Title: Dmel\CG4462 (IP21853p) in Drosophila melanogaster

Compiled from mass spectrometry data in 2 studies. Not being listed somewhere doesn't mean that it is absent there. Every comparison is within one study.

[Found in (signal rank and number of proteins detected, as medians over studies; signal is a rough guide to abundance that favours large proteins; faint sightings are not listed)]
larva; rank 1200 of 5000 (1 study)
prepupa; rank 1700 of 6900 (1 study)

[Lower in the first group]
dissected guts of adult male Drosophila melanogaster | P. entomophila infection (6 h) vs uninfected | 2.4x (n=5)
dissected guts of adult male Drosophila melanogaster | P. entomophila infection (16 h) vs uninfected | 2.5x (n=5)
dissected guts of adult female Drosophila melanogaster | P. entomophila infection (16 h) vs uninfected | 4.8x (n=5)